== Rhizobium favelukesii Aldo/keto reductase (mocA1) ==

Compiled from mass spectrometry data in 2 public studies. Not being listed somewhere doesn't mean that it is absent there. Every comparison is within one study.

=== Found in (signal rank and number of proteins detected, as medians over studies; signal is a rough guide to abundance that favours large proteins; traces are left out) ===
- cultured cells	no. 110 of 3300 (1 study)

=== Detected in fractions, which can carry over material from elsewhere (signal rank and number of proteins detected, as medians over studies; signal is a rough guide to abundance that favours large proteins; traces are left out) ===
- cultured cells, culture medium	no. 240 of 1000 (1 study)
- cultured cells, cytosol	no. 400 of 1800 (1 study)